**phoU Phosphate-specific transport system accessory protein PhoU homolog in Zymomonas mobilis**

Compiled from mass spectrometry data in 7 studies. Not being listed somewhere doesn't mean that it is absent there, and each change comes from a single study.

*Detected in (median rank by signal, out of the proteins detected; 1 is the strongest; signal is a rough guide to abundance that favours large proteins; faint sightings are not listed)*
cultured cells; no. 580 of 1500 (7 studies, 510 to 720)

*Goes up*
cellobiose-adapted growth vs glucose growth, in cell pellets of Zymomonas mobilis ZM4 expressing Caulobacter crescentus glycosyl hydrolase GH3: 2.3× (n=3)
25% hydrolysate vs minimal medium, in Zymomonas mobilis ZM4 cultures grown anaerobically: 1.6× (n=3)
50% hydrolysate vs minimal medium, in Zymomonas mobilis ZM4 cultures grown anaerobically: 1.6× (n=3)
100% hydrolysate vs minimal medium, in Zymomonas mobilis ZM4 cultures grown anaerobically: 2× (n=3)
0.15 M isobutanol vs untreated minimal medium, in Zymomonas mobilis ZM4 cultures grown anaerobically: 2.2× (n=4)